**Small molecules identified in an herbal infusion with cherry, raspberry and hibiscus**

An organic herbal infusion flavoured with cherries, raspberries and hibiscus was extracted with ethanol and profiled by reversed-phase LC-MS/MS in positive ion mode. Compounds were named by library matching of fragmentation spectra, which captures only a small part of what the drink contains.

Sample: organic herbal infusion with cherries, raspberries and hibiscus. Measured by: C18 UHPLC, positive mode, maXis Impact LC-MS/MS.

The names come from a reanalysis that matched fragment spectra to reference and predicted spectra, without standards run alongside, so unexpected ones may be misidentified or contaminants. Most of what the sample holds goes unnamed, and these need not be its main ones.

* 1-beta-D-Glucopyranosyl-tryptophan
* Epicatechin
* Tetrahydroharman-3-carboxylic acid
* Tryptophan

Epicatechin is a flavan-3-ol abundant in berries and cherries.